Title: Homo sapiens NF2 (Merlin) (entries 1 to 240 of 480)

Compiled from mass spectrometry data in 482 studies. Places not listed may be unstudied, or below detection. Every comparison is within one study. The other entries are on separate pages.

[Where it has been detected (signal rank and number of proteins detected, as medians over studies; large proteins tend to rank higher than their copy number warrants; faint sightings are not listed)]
- PEO1 cells — #460 of 6300 (1 study)
- foreskin fibroblasts — #860 of 7200 (1 study)
- temporal cortex — #790 of 5300 (1 study)
- proximal tubular epithelial cells — #970 of 6400 (1 study)
- glioma stem cells — #1100 of 7000 (3 studies, 800 to 1500)
- renal proximal tubular epithelial cells — #1300 of 7500 (1 study)
- TIG-3 cells — #1200 of 6700 (1 study)
- kidney tubular epithelial cells — #1400 of 9200 (1 study)
- MelJuSo cells — #1200 of 6700 (1 study)
- MRC-5 cells (Homo sapiens with Simian adenovirus Y25 with Severe acute respiratory syndrome coronavirus 2) — #1200 of 5900 (1 study)
- renal proximal tubular epithelial cells (Homo sapiens with BK polyomavirus) — #1400 of 7500 (1 study)
- ARPE-19 cells — #1300 of 6600 (2 studies, 950 to 1600)
- iPSC-derived astrocytes (Homo sapiens with JC polyomavirus) — #1500 of 7600 (1 study)
- glioblastoma stem cells — #980 of 2900 (2 studies, 890 to 1100)
- mesangial cells — #1500 of 6800 (1 study)
- 1BR3-hTERT cells — #1600 of 7400 (1 study)
- A-498 cells — #1700 of 7400 (1 study)
- Panc-1 cells — #1600 of 6600 (5 studies, 1100 to 3100)
- bone marrow mesenchymal stem cells — #1700 of 7100 (1 study)
- fibroblasts (Homo sapiens with Human betaherpesvirus 5) — #1700 of 6900 (1 study)
- MRC-5 cells — #1200 of 3500 (3 studies, 640 to 1800)
- cancer-associated fibroblasts — #1700 of 6700 (2 studies, 700 to 2800)
- Calu-3 cells (Homo sapiens with Severe acute respiratory syndrome coronavirus 2) — #1800 of 7400 (3 studies, 1100 to 5300)
- skeletal muscle fibers — #1200 of 3200 (1 study)
- iPSC-derived neuronal cells — #1900 of 7600 (1 study)
- dermal microvascular endothelial cells — #1800 of 6700 (2 studies, 1300 to 2300)
- Hs 578T cells — #1800 of 5600 (2 studies, 1700 to 1800)
- SNU-C5 cells (Homo sapiens with Escherichia coli) — #2200 of 9100 (1 study)
- melanoma cells — #2100 of 7400 (1 study)
- BT-20 cells — #2200 of 8100 (1 study)
- HFFF-TERT fibroblasts — #2000 of 6900 (2 studies, 1800 to 2200)
- skin-derived mast cells — #1600 of 4100 (1 study)
- HFFF2 cells — #2000 of 6700 (1 study)
- K029A cells — #2000 of 6600 (1 study)
- hTERT RPE-1 cells — #2100 of 7100 (3 studies, 1600 to 3700)
- SNU-C5 cells — #2200 of 8000 (1 study)
- HFFF-TERT fibroblasts (Homo sapiens with Vaccinia virus) — #2100 of 6900 (2 studies, 1900 to 2300)
- RCC4 cells — #2100 of 6300 (1 study)
- SU.86.86 cells — #2300 of 7900 (1 study)
- low-grade serous ovarian cancer cells — #1500 of 3400 (1 study)
- N/TERT-1 keratinocytes — #2200 of 6900 (1 study)
- MEL202 R625G-DEG cells — #2300 of 7900 (1 study)
- fibroblasts (Homo sapiens with Murine respirovirus) — #2200 of 7300 (1 study)
- GAMG cells — #2200 of 7000 (2 studies, 1900 to 2400)
- U2OS cells — #2100 of 6500 (14 studies, middle half 1700 to 2500)
- HT-1080 cells — #2400 of 8200 (3 studies, 1600 to 3000)
- iPSC-derived neural cells — #2400 of 8300 (1 study)
- GSC456 glioblastoma stem cells — #2200 of 7000 (1 study)
- NCI-H929 cells — #2500 of 8500 (1 study)
- brain — #2100 of 6300 (1 study)
- 1321N1 cells — #2800 of 11000 (1 study)
- osteosarcoma cells — #2300 of 7100 (1 study)
- U251 cells — #2000 of 5400 (3 studies, 1400 to 3700)
- JJN-3 cells — #2500 of 8400 (1 study)
- fibroblasts — #2300 of 7000 (4 studies, 1500 to 3100)
- osteoblasts — #2300 of 7100 (1 study)
- MIA PaCa-2 cells — #2100 of 6100 (9 studies, middle half 1800 to 2600)
- esophagus — #1100 of 1600 (1 study)
- HLE-B3 cells — #1900 of 4600 (1 study)
- OMM2.5 cells — #1600 of 3400 (1 study)
- iPSC-derived retinal pigment epithelium — #2400 of 7600 (1 study)
- mesenchymal stem cells — #2300 of 6900 (2 studies, 1800 to 2900)
- valve interstitial cells — #2400 of 7600 (1 study)
- SNU-423 cells — #2300 of 6600 (1 study)
- SK-MEL-147 cells — #2500 of 8000 (1 study)
- podocytes — #1500 of 2900 (1 study)
- soleus muscle — #2200 of 5800 (1 study)
- luminal progenitor cells — #2200 of 5800 (1 study)
- ovarian clear cell carcinoma cells — #2300 of 6100 (1 study)
- HUVEC-CS cells — #2200 of 5900 (1 study)
- OVCAR-3 cells — #2700 of 8700 (2 studies, 1900 to 3500)
- NCI-H1975 cells — #2200 of 5500 (2 studies, 2000 to 2300)
- iPSC-derived astrocytes — #2400 of 6800 (4 studies, 1800 to 3300)
- cerebral organoids — #2500 of 7500 (3 studies, 1300 to 4200)
- umbilical vein endothelial cells — #2300 of 5900 (3 studies, 2300 to 3700)
- SW1990 cells — #2500 of 7000 (1 study)
- Caco-2 cells (Homo sapiens with Severe acute respiratory syndrome coronavirus 2) — #2600 of 7400 (1 study)
- blood — #1800 of 3400 (1 study)
- KBM-7 cells — #2700 of 7500 (1 study)
- HT-29 cells — #2800 of 8300 (4 studies, 2500 to 4800)
- HMC3 cells — #2800 of 8100 (2 studies, 2700 to 2900)
- RC-K8 cells — #2800 of 7800 (1 study)
- RPTEC/TERT1 cells — #2000 of 4000 (1 study)
- embryoid bodies — #2700 of 7200 (1 study)
- giant cell tumor of bone cells — #2700 of 7000 (1 study)
- bone marrow stromal stem cells — #2000 of 3700 (1 study)
- HFFF-TERT fibroblasts (Homo sapiens with human cytomegalovirus) — #2500 of 5800 (1 study)
- HaCaT cells (Homo sapiens with Human alphaherpesvirus 1) — #2500 of 5800 (1 study)
- CHME3 cells — #2000 of 3800 (1 study)
- A549 cells (Homo sapiens with Influenza A virus) — #3000 of 8600 (3 studies, 2600 to 5800)
- HFFF2 cells (Homo sapiens with Human betaherpesvirus 5) — #2700 of 6800 (1 study)
- pancreatic cancer cells — #2700 of 7000 (2 studies, 1400 to 4100)
- prefrontal cortex — #3000 of 8500 (1 study)
- dental pulp stem cells — #2200 of 4400 (1 study)
- astrocytes — #2300 of 4800 (2 studies, 1900 to 2700)
- blood outgrowth endothelial cells — #3000 of 8300 (1 study)
- 22Rv1 cells — #2900 of 7300 (1 study)
- SK-OV-3 cells — #2300 of 4800 (3 studies, 2300 to 2700)
- THP-1 macrophages (Homo sapiens with Vaccinia virus) — #2800 of 7200 (1 study)
- OCI-Ly1 cells — #3000 of 7900 (1 study)
- SK-MEL-28 cells — #3500 of 11000 (1 study)
- colon goblet cells — #2800 of 6800 (1 study)
- RPE1 cells — #2400 of 5100 (2 studies, 1800 to 3100)
- myoblasts (Homo sapiens with Zika virus) — #2000 of 3300 (1 study)
- dermal fibroblasts — #2600 of 5800 (6 studies, 1900 to 4400)
- C-28/I2 cells — #2100 of 3800 (1 study)
- epithelial cells — #1800 of 2900 (1 study)
- SaOS-2 cells — #2900 of 7000 (1 study)
- SKOV3-IP1 cells — #2700 of 6300 (1 study)
- DU145 cells — #2700 of 6200 (2 studies, 2400 to 3000)
- cancer cell lines — #2900 of 6900 (2 studies, 1200 to 4500)
- myoblasts — #2000 of 3400 (1 study)
- fibroblasts (Homo sapiens with human cytomegalovirus) — #2800 of 6600 (1 study)
- JHOC-5 cells — #2900 of 6900 (2 studies, 2800 to 3100)
- 3D bone model — #2000 of 3300 (1 study)
- Huh7 cells (Homo sapiens with SARS coronavirus) — #2800 of 6500 (1 study)
- mammary epithelial and breast cancer cell lines — #2300 of 4300 (1 study)
- Ewing sarcoma cells — #3000 of 7300 (1 study)
- NALM-6 cells — #3200 of 8100 (1 study)
- HFFF-TERT fibroblasts (Homo sapiens with Human betaherpesvirus 5) — #3000 of 7000 (2 studies, 2700 to 3300)
- skin fibroblasts — #2400 of 4500 (4 studies, 1300 to 3100)
- lung microvascular endothelial cells — #2400 of 4600 (1 study)
- urothelial cells (Homo sapiens with BK polyomavirus) — #3100 of 7500 (1 study)
- A375 cells — #3200 of 8100 (3 studies, 2500 to 4800)
- BT-549 cells — #3100 of 7200 (2 studies, 2200 to 4000)
- T-ALL cells — #3100 of 7500 (1 study)
- urothelial cells — #3200 of 7500 (1 study)
- Flp-In T-REx 293 cells — #3300 of 8300 (1 study)
- NCI-H1568 cells — #3100 of 7200 (1 study)
- nasal mucosa — #2300 of 4000 (1 study)
- kidney tubulointerstitium — #3000 of 6800 (1 study)
- K562 cells — #3100 of 7200 (6 studies, 1900 to 4700)
- THP-1 macrophages — #2700 of 5500 (3 studies, 2200 to 3700)
- glioblastoma cells — #3100 of 7200 (3 studies, 2700 to 3500)
- HUVEC — #3200 of 7500 (4 studies, 1700 to 4400)
- iPSC-derived cortical neurons — #2500 of 4600 (1 study)
- dermal lymphatic endothelial cells — #2500 of 4600 (1 study)
- BLM cells — #3300 of 7700 (1 study)
- skeletal muscle — #2700 of 5100 (1 study)
- choroid plexus organoids — #3000 of 6300 (1 study)
- Caco-2 cells — #3200 of 7100 (2 studies, 2500 to 3800)
- A549 cells (Homo sapiens with Simian adenovirus Y25 with Severe acute respiratory syndrome coronavirus 2) — #3000 of 6400 (1 study)
- OV81.2 cells — #3200 of 7200 (1 study)
- articular chondrocytes — #3300 of 7200 (1 study)
- kidney cortex — #3000 of 6200 (1 study)
- ERα-CALUX cells — #2600 of 4700 (1 study)
- hepatic stellate cells — #3100 of 6400 (1 study)
- meibomian gland carcinoma cells — #2400 of 3800 (1 study)
- 451Lu cells — #2400 of 4000 (1 study)
- HPNE cells — #2700 of 4900 (1 study)
- LPS141 cells — #3600 of 8200 (1 study)
- synovial membrane — #3300 of 7000 (1 study)
- HaCaT cells — #3600 of 8400 (3 studies, 2400 to 4900)
- liver endothelial cells — #3600 of 8400 (1 study)
- astrocytes (Homo sapiens with Human immunodeficiency virus 1 with Severe acute respiratory syndrome coronavirus 2) — #2900 of 5600 (1 study)
- cardiac endothelial cells — #3600 of 8400 (1 study)
- AC16 cells — #3200 of 6500 (2 studies, 2700 to 3600)
- HEK293T cells (Homo sapiens with Severe acute respiratory syndrome coronavirus 2) — #2900 of 5200 (1 study)
- coronary artery smooth muscle cells — #2500 of 3800 (1 study)
- ES-2 cells — #2800 of 4800 (1 study)
- MM.1S cells — #3300 of 6900 (4 studies, 2800 to 4100)
- D283 Med cells — #3900 of 9600 (1 study)
- GP2d cells — #3100 of 6200 (1 study)
- retinal pigment epithelium — #3400 of 7100 (1 study)
- bone marrow mesenchymal stromal cells — #2800 of 4800 (2 studies, 2400 to 3100)
- PC-3 cells — #3300 of 6900 (7 studies, 2100 to 5100)
- HFF-1 cells — #2900 of 5400 (3 studies, 1300 to 3900)
- Calu-3 cells — #3500 of 7400 (2 studies, 1900 to 5100)
- SiHa cells (Homo sapiens with Human papillomavirus type 16) — #2500 of 3900 (1 study)
- astrocytes (Homo sapiens with Severe acute respiratory syndrome coronavirus 2) — #3000 of 5600 (1 study)
- THP-1 cells — #3200 of 6100 (4 studies, 2400 to 3600)
- kidney endothelial cells — #3800 of 8500 (1 study)
- THP-1 cells (Homo sapiens with Semliki Forest virus) — #2900 of 4900 (1 study)
- cholangiocytes — #3500 of 7500 (1 study)
- HCT116 cells — #3500 of 7400 (11 studies, middle half 3100 to 4000)
- NB1 cells — #3700 of 8300 (2 studies, 2500 to 5000)
- PNT1A cells — #3000 of 5300 (1 study)
- lung endothelial cells — #3800 of 8500 (1 study)
- HL-60 cells — #3200 of 5900 (1 study)
- kidney — #3300 of 6400 (1 study)
- substantia nigra — #3000 of 5200 (1 study)
- EGI-1 cells — #3200 of 5800 (1 study)
- A549-ACE2 cells — #3400 of 6300 (1 study)
- brain endothelial cells — #3900 of 8500 (1 study)
- cortical organoids — #3000 of 4900 (3 studies, 2300 to 3800)
- A549-ACE2 cells (Homo sapiens with Severe acute respiratory syndrome coronavirus 2) — #3400 of 6300 (1 study)
- HFF-1 cells (Homo sapiens with Human betaherpesvirus 5) — #3000 of 5100 (1 study)
- SUM159PT cells — #3400 of 6400 (3 studies, 580 to 3600)
- H1299 cells — #3700 of 7500 (2 studies, 3600 to 3800)
- T24 cells — #3300 of 5700 (3 studies, 2000 to 3600)
- SW480 cells — #3900 of 8200 (4 studies, 2000 to 5100)
- MDA-MB-468 cells — #4000 of 8800 (2 studies, 3600 to 4500)
- MCF7 and T47D cells — #3700 of 7400 (1 study)
- Kasumi-1 cells — #2800 of 4200 (1 study)
- induced neurons — #3800 of 7600 (3 studies, 3400 to 4400)
- tumor — #3400 of 6200 (1 study)
- HEK293T cells — #3700 of 7300 (17 studies, middle half 3000 to 4500)
- colorectal cancer organoids — #3500 of 6300 (2 studies, 2900 to 4100)
- placenta barrier model — #3700 of 7000 (1 study)
- aortic endothelial cells — #4100 of 8600 (1 study)
- telencephalic organoids — #3400 of 5900 (1 study)
- synovial fibroblasts — #3500 of 6000 (1 study)
- NIH:OVCAR-3 cells — #3200 of 4900 (1 study)
- BJ-5ta cells — #3600 of 6400 (1 study)
- medulloblastoma — #4100 of 8200 (1 study)
- colon organoids — #3900 of 7500 (1 study)
- HEK293A cells — #3000 of 4400 (1 study)
- DAOY cells — #3800 of 7000 (1 study)
- medulloblastoma tumor — #4100 of 8300 (1 study)
- SCaBER cells — #3400 of 5400 (1 study)
- CaOV3 cells — #3200 of 5000 (1 study)
- adrenal gland — #3800 of 6900 (2 studies, 3400 to 4200)
- keratinocytes — #3200 of 4900 (1 study)
- endothelial cells — #3000 of 4300 (1 study)
- TEX cells — #3800 of 6800 (1 study)
- BE(2)-C cells — #3400 of 5400 (2 studies, 2000 to 4800)
- OECM-1 cells — #3800 of 6700 (1 study)
- U937 cells — #3800 of 6800 (2 studies, 3600 to 4000)
- HEK293 cells — #3900 of 7200 (21 studies, middle half 3700 to 4600)
- OV231 cells — #3900 of 7200 (1 study)
- A549 cells — #4000 of 7300 (17 studies, middle half 3100 to 4800)
- MCF10A cells — #4000 of 7300 (4 studies, 1900 to 4300)
- pleura — #3500 of 5500 (1 study)
- LS180 cells — #4900 of 11000 (1 study)
- bladder cancer cell lines — #3200 of 4900 (1 study)
- cultured breast cell line — #3900 of 6900 (1 study)
- Hep3B2.1-7 cells — #3800 of 6600 (1 study)
- lentoid bodies — #4400 of 8700 (1 study)
- HCCLM3 cells — #3600 of 5800 (1 study)
- CA1 region of hippocampus — #3400 of 5300 (1 study)
- midbrain organoids — #3800 of 6300 (1 study)
- embryonic stem cells — #4500 of 9000 (3 studies, 4200 to 5000)
- skin tumor — #3900 of 6500 (1 study)
- trophectoderm-like cells — #4400 of 8600 (1 study)
- iPSC-derived macrophages — #4600 of 9100 (1 study)
- transplanted colon organoids — #3900 of 6700 (1 study)
- KCNR cells — #4500 of 8700 (1 study)
- myotubes — #3400 of 4800 (1 study)
- HEK293 Flp-In cells — #4500 of 8400 (1 study)
- SH-SY5Y cells — #4700 of 9000 (6 studies, 3800 to 6000)